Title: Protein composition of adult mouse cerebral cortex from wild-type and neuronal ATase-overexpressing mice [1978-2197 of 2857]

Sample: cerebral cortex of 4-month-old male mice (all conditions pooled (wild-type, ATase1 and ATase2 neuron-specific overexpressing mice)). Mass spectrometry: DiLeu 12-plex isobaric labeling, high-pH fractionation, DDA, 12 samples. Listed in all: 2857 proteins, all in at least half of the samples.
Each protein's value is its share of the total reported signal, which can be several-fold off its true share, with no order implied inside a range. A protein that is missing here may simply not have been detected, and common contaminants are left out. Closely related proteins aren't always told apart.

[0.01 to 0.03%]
Abcb8 (Mitochondrial potassium channel ATP-binding subunit) [Q9CXJ4]; Acad8 (Isobutyryl-CoA dehydrogenase, mitochondrial) [Q9D7B6]; Acadsb (Short/branched chain specific acyl-CoA dehydrogenase, mitochondrial) [Q9DBL1]; Acot1/Acot6/Acot4/… (Acyl-coenzyme A thioesterase 1) [O55137]; Adss1 (Adenylosuccinate synthetase isozyme 1) [P28650]; Agap1 (Arf-GAP with GTPase, ANK repeat and PH domain-containing protein 1) [Q8BXK8]; Ahcyl2 (Putative adenosylhomocysteinase 3) [Q68FL4]; Akap7 (A-kinase anchor protein 7 isoform alpha) [O55074]; Akr1e2 (1,5-anhydro-D-fructose reductase) [Q9DCT1]; Amer2 (APC membrane recruitment protein 2) [Q8CCJ4]; Ankrd63 (Ankyrin repeat domain-containing protein 63) [A2ARS0]; Ap3b1 (AP-3 complex subunit beta-1) [Q9Z1T1]; Apba2 (Amyloid-beta A4 precursor protein-binding family A member 2) [P98084]; Apbb1 (Amyloid beta precursor protein binding family B member 1) [Q9QXJ1]; Arhgap26 (Rho GTPase-activating protein 26) [Q6ZQ82]; Arpc5 (Actin-related protein 2/3 complex subunit 5) [Q9CPW4]; Atp13a1 (Endoplasmic reticulum transmembrane helix translocase) [Q9EPE9]; Brinp1 (BMP/retinoic acid-inducible neural-specific protein 1) [Q920P3]; Cacna2d2 (Voltage-dependent calcium channel subunit alpha-2/delta-2) [Q6PHS9]; Calb1 (Calbindin) [P12658]; Camk1d (Calcium/calmodulin-dependent protein kinase type 1D) [Q8BW96]; Camkk1 (Calcium/calmodulin-dependent protein kinase kinase 1) [Q8VBY2].
Ccdc43 (Coiled-coil domain-containing protein 43) [Q9CR29]; Cdh10 (Cadherin-10) [P70408]; Cdv3 (Protein CDV3) [Q4VAA2]; Chd4 (Chromodomain-helicase-DNA-binding protein 4) [Q6PDQ2]; Cluh (Clustered mitochondria protein homolog) [Q5SW19]; Cmpk1 (UMP-CMP kinase) [Q9DBP5]; Cmpk2 (UMP-CMP kinase 2, mitochondrial) [Q3U5Q7]; Cntfr (Ciliary neurotrophic factor receptor subunit alpha) [O88507]; Coro7 (Coronin-7) [Q9D2V7]; Cspg4 (Chondroitin sulfate proteoglycan 4) [Q8VHY0]; Ctps1 (CTP synthase 1) [P70698]; Cul4a (Cullin-4A) [Q3TCH7]; Cyfip1 (Cytoplasmic FMR1-interacting protein 1) [Q7TMB8]; Dcakd (Dephospho-CoA kinase domain-containing protein) [Q8BHC4]; Ddah2 (Putative hydrolase DDAH2) [Q99LD8]; Ddost (Dolichyl-diphosphooligosaccharide--protein glycosyltransferase 48 kDa subunit) [O54734]; Ddx46 (Probable ATP-dependent RNA helicase DDX46) [Q569Z5]; Dgkg (Diacylglycerol kinase gamma) [Q91WG7]; Dock4 (Dedicator of cytokinesis protein 4) [P59764]; Dock9 (Dedicator of cytokinesis protein 9) [Q8BIK4]; Dus3l (tRNA-dihydrouridine(47) synthase [NAD(P)(+)]-like) [Q91XI1]; Edc4 (Enhancer of mRNA-decapping protein 4) [Q3UJB9].
Eif3d (Eukaryotic translation initiation factor 3 subunit D) [O70194]; Eipr1 (EARP and GARP complex-interacting protein 1) [Q8K0G5]; Elmo2 (Engulfment and cell motility protein 2) [Q8BHL5]; Ermp1 (Endoplasmic reticulum metallopeptidase 1) [Q3UVK0]; Etfb (Electron transfer flavoprotein subunit beta) [Q9DCW4]; Exoc2 (Exocyst complex component 2) [Q9D4H1]; Fdps (Farnesyl pyrophosphate synthase) [Q920E5]; Flii (Protein flightless-1 homolog) [Q9JJ28]; Fn3k (Fructosamine-3-kinase) [Q9ER35]; Fnta (Protein farnesyltransferase/geranylgeranyltransferase type-1 subunit alpha) [Q61239]; Gabarapl1 (Gamma-aminobutyric acid receptor-associated protein-like 1) [Q8R3R8]; Gcat (2-amino-3-ketobutyrate coenzyme A ligase, mitochondrial) [O88986]; Gdpd1 (Lysophospholipase D GDPD1) [Q9CRY7]; Gga1 (ADP-ribosylation factor-binding protein GGA1) [Q8R0H9]; Glrx2 (Glutaredoxin-2, mitochondrial) [Q923X4]; Gmfb (Glia maturation factor beta) [Q9CQI3]; Gmppb (Mannose-1-phosphate guanylyltransferase catalytic subunit beta) [Q8BTZ7]; Gpc4 (Glypican-4) [P51655]; Gss (Glutathione synthetase) [P51855]; Gstz1 (Maleylacetoacetate isomerase) [Q9WVL0]; Gtf2i (General transcription factor II-I) [Q9ESZ8]; Gucy1a1 (Guanylate cyclase soluble subunit alpha-1) [Q9ERL9].
Guk1 (Guanylate kinase) [Q64520]; Hmgcs1 (Hydroxymethylglutaryl-CoA synthase, cytoplasmic) [Q8JZK9]; Hnrnpd (Heterogeneous nuclear ribonucleoprotein D0) [Q60668]; Ide (Insulin-degrading enzyme) [Q9JHR7]; Ist1 (IST1 homolog) [Q9CX00]; Itgb1 (Integrin beta-1) [P09055]; Jam3 (Junctional adhesion molecule C) [Q9D8B7]; Klc1 (Kinesin light chain 1) [O88447]; Lrrc59 (Leucine-rich repeat-containing protein 59) [Q922Q8]; Lsm14a (Protein LSM14 homolog A) [Q8K2F8]; Map7d2 (MAP7 domain-containing protein 2) [A2AG50]; Mcat (Malonyl-CoA-acyl carrier protein transacylase, mitochondrial) [Q8R3F5]; Mecp2 (Methyl-CpG-binding protein 2) [Q9Z2D6]; Mgst3 (Glutathione S-transferase 3, mitochondrial) [Q9CPU4]; Mob4 (MOB-like protein phocein) [Q6PEB6]; Mrpl15 (Large ribosomal subunit protein uL15m) [Q9CPR5]; Mrps30 (Large ribosomal subunit protein mL65) [Q9D0G0]; Mrps9 (Small ribosomal subunit protein uS9m) [Q9D7N3]; Mta1 (Metastasis-associated protein MTA1) [Q8K4B0]; Myg1 (MYG1 exonuclease) [Q9JK81]; Nae1 (NEDD8-activating enzyme E1 regulatory subunit) [Q8VBW6]; Ncoa5 (Nuclear receptor coactivator 5) [Q91W39].
Necab1 (N-terminal EF-hand calcium-binding protein 1) [Q8BG18]; Nipsnap3b (Protein NipSnap homolog 3B) [Q9CQE1]; Nln (Neurolysin, mitochondrial) [Q91YP2]; Nme3 (Nucleoside diphosphate kinase 3) [Q9WV85]; Nmt2 (Glycylpeptide N-tetradecanoyltransferase 2) [O70311]; Nolc1 (Nucleolar and coiled-body phosphoprotein 1) [E9Q5C9]; Nudcd3 (NudC domain-containing protein 3) [Q8R1N4]; Nup93 (Nuclear pore complex protein Nup93) [Q8BJ71]; Nwd2 (NACHT and WD repeat domain-containing protein 2) [Q6P5U7]; Opa3 (Optic atrophy 3 protein homolog) [Q505D7]; Oxsm (3-oxoacyl-[acyl-carrier-protein] synthase, mitochondrial) [Q9D404]; Paip1 (Polyadenylate-binding protein-interacting protein 1) [Q8VE62]; Pak3 (Serine/threonine-protein kinase PAK 3) [Q61036]; Pak5 (Serine/threonine-protein kinase PAK 5) [Q8C015]; Pde1a/Pde1c (Dual specificity calcium/calmodulin-dependent 3',5'-cyclic nucleotide phosphodiesterase 1A) [Q61481]; Pde8a (High affinity cAMP-specific and IBMX-insensitive 3',5'-cyclic phosphodiesterase 8A) [O88502]; Pef1 (Peflin) [Q8BFY6]; Phf5a (PHD finger-like domain-containing protein 5A) [P83870]; Pitpnb (Phosphatidylinositol transfer protein beta isoform) [P53811]; Plekhb1 (Pleckstrin homology domain-containing family B member 1) [Q9QYE9]; Pmpca (Mitochondrial-processing peptidase subunit alpha) [Q9DC61]; Ppp1r16b (Protein phosphatase 1 regulatory inhibitor subunit 16B) [Q8VHQ3].
Ppp1r21 (Protein phosphatase 1 regulatory subunit 21) [Q3TDD9]; Ppp6r3 (Serine/threonine-protein phosphatase 6 regulatory subunit 3) [Q922D4]; Prdx6 (Peroxiredoxin-6) [O08709]; Prr7 (Proline-rich protein 7) [Q3V0I2]; Psma7 (Proteasome subunit alpha type-7) [Q9Z2U0]; Psmd14 (26S proteasome non-ATPase regulatory subunit 14) [O35593]; Psmd8 (26S proteasome non-ATPase regulatory subunit 8) [Q9CX56]; Pten (Phosphatidylinositol 3,4,5-trisphosphate 3-phosphatase and dual-specificity protein phosphatase PTEN) [O08586]; Ptgr2 (Prostaglandin reductase 2) [Q8VDQ1]; Ptprj (Receptor-type tyrosine-protein phosphatase eta) [Q64455]; Puf60 (Poly(U)-binding-splicing factor PUF60) [Q3UEB3]; Pycr2 (Pyrroline-5-carboxylate reductase 2) [Q922Q4]; Rab3gap2 (Rab3 GTPase-activating protein non-catalytic subunit) [Q8BMG7]; Rars1 (Arginine--tRNA ligase, cytoplasmic) [Q9D0I9]; Rbbp4 (Histone-binding protein RBBP4) [Q60972]; Rbmxl1 (RNA binding motif protein, X-linked-like-1) [Q91VM5]; Rnmt (mRNA cap guanine-N(7) methyltransferase) [Q9D0L8]; Rpl13a (Large ribosomal subunit protein uL13) [P19253]; Rpl37a (Large ribosomal subunit protein eL43) [P61514]; Rplp0 (Large ribosomal subunit protein uL10) [P14869]; Rps6 (Small ribosomal subunit protein eS6) [P62754]; Rras2 (Ras-related protein R-Ras2) [P62071].
S100a16 (Protein S100-A16) [Q9D708]; Sar1b/Sar1a (Small COPII coat GTPase SAR1B) [Q9CQC9]; Sbds (Ribosome maturation protein SBDS) [P70122]; Sccpdh (Saccharopine dehydrogenase-like oxidoreductase) [Q8R127]; Sco2 (Protein SCO2 homolog, mitochondrial) [Q8VCL2]; Slc25a27 (Mitochondrial uncoupling protein 4) [Q9D6D0]; Slc44a2 (Choline transporter-like protein 2) [Q8BY89]; Slc7a14 (Solute carrier family 7 member 14) [Q8BXR1]; Slc9a1 (Sodium/hydrogen exchanger 1) [Q61165]; Smyd5 (Protein-lysine N-trimethyltransferase SMYD5) [Q3TYX3]; Snrpb/Snrpn (Small nuclear ribonucleoprotein-associated protein B) [P27048]; Sod2 (Superoxide dismutase [Mn], mitochondrial) [P09671]; Sorcs2 (VPS10 domain-containing receptor SorCS2) [Q9EPR5]; Spg7 (Mitochondrial inner membrane m-AAA protease component paraplegin) [Q3ULF4]; Sqstm1 (Sequestosome-1) [Q64337]; Sv2c (Synaptic vesicle glycoprotein 2C) [Q69ZS6]; Tagln (Transgelin) [P37804]; Taok2 (Serine/threonine-protein kinase TAO2) [Q6ZQ29]; Tenm2 (Teneurin-2) [Q9WTS5]; Tgfbrap1 (Transforming growth factor-beta receptor-associated protein 1) [Q3UR70]; Timm50 (Mitochondrial import inner membrane translocase subunit TIM50) [Q9D880]; Tnpo2 (Transportin-2) [Q99LG2].
Tpd52l2 (Tumor protein D54) [Q9CYZ2]; Tpp1 (Tripeptidyl-peptidase 1) [O89023]; Trappc11 (Trafficking protein particle complex subunit 11) [B2RXC1]; Tubg2/Tubg1 (Tubulin gamma-2 chain) [Q8VCK3]; Uba2 (SUMO-activating enzyme subunit 2) [Q9Z1F9]; Ube4a (Ubiquitin conjugation factor E4 A) [E9Q735]; Uchl5 (Ubiquitin carboxyl-terminal hydrolase isozyme L5) [Q9WUP7]; Uqcr10 (Cytochrome b-c1 complex subunit 9) [Q8R1I1]; Vps13a (Intermembrane lipid transfer protein VPS13A) [Q5H8C4]; Vps28 (Vacuolar protein sorting-associated protein 28 homolog) [Q9D1C8]; Wdr18 (WD repeat-containing protein 18) [Q4VBE8]; Wipi2 (WD repeat domain phosphoinositide-interacting protein 2) [Q80W47]; Ylpm1 (YLP motif-containing protein 1) [Q9R0I7]; Zc3h14 (Zinc finger CCCH domain-containing protein 14) [Q8BJ05]; Zdhhc5 (Palmitoyltransferase ZDHHC5) [Q8VDZ4].

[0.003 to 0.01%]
Akap10 (A-kinase anchor protein 10, mitochondrial) [O88845]; Bag5 (BAG family molecular chaperone regulator 5) [Q8CI32]; Cdc42bpa (Serine/threonine-protein kinase MRCK alpha) [Q3UU96]; Clec16a (Protein CLEC16A) [Q80U30]; Cndp2 (Cytosolic non-specific dipeptidase) [Q9D1A2]; Creld1 (Protein disulfide isomerase Creld1) [Q91XD7]; Ctsa (Lysosomal protective protein) [P16675]; Ddx3x (ATP-dependent RNA helicase DDX3X) [Q62167]; Dnajb11 (DnaJ homolog subfamily B member 11) [Q99KV1]; Eif4a2 (Eukaryotic initiation factor 4A-II) [P10630]; Eif4g2 (Eukaryotic translation initiation factor 4 gamma 2) [Q62448]; Fkbp2 (Peptidyl-prolyl cis-trans isomerase FKBP2) [P45878]; Gatad2b (Transcriptional repressor p66-beta) [Q8VHR5]; Get4 (Golgi to ER traffic protein 4 homolog) [Q9D1H7]; Gopc (Golgi-associated PDZ and coiled-coil motif-containing protein) [Q8BH60]; Hebp1 (Heme-binding protein 1) [Q9R257]; Ikbkb (Inhibitor of nuclear factor kappa-B kinase subunit beta) [O88351]; Kcnb1 (Potassium voltage-gated channel subfamily B member 1) [Q03717]; Kcnj3 (G protein-activated inward rectifier potassium channel 1) [P63250]; Kpna1 (Importin subunit alpha-5) [Q60960]; Larp1 (La-related protein 1) [Q6ZQ58]; Lman2 (Vesicular integral-membrane protein VIP36) [Q9DBH5]; Ly6h (Lymphocyte antigen 6H) [Q9WUC3]; Mars2 (Methionine--tRNA ligase, mitochondrial) [Q499X9].
Mmab (Corrinoid adenosyltransferase MMAB) [Q9D273]; Mrpl4 (Large ribosomal subunit protein uL4m) [Q9DCU6]; Mtx1 (Metaxin-1) [P47802]; Mtx2 (Metaxin-2) [O88441]; Myl9 (Myosin regulatory light polypeptide 9) [Q9CQ19]; Nck1 (SH2/SH3 adapter protein Nck1) [Q99M51]; Neo1 (Neogenin) [P97798]; Nhsl2 (NHS-like protein 2) [B1AXH1]; Pcbp2 (Poly(rC)-binding protein 2) [Q61990]; Pcdhga4 (Protocadherin gamma-A4) [Q91XY4]; Pfn2 (Profilin-2) [Q9JJV2]; Ptprs (Receptor-type tyrosine-protein phosphatase S) [B0V2N1]; Ranbp3 (Ran-binding protein 3) [Q9CT10]; Rgs9 (Regulator of G-protein signaling 9) [O54828]; Rpl10a (Large ribosomal subunit protein uL1) [P53026]; Sec14l2 (SEC14-like protein 2) [Q99J08]; Sema4d (Semaphorin-4D) [O09126]; Shmt2 (Serine hydroxymethyltransferase, mitochondrial) [Q9CZN7]; Slc30a1 (Proton-coupled zinc antiporter SLC30A1) [Q60738]; Slc4a1 (Band 3 anion transport protein) [P04919]; Smarca2 (SWI/SNF-related matrix-associated actin-dependent regulator of chromatin subfamily A member 2) [Q6DIC0]; Stxbp5 (Syntaxin-binding protein 5) [Q8K400]; Sub1 (Activated RNA polymerase II transcriptional coactivator p15) [P11031]; Tbc1d24 (TBC1 domain family member 24) [Q3UUG6].
Thnsl1 (Threonine synthase-like 1) [Q8BH55]; Tjp2 (Tight junction protein 2) [Q9Z0U1]; Vps51 (Vacuolar protein sorting-associated protein 51 homolog) [Q3UVL4].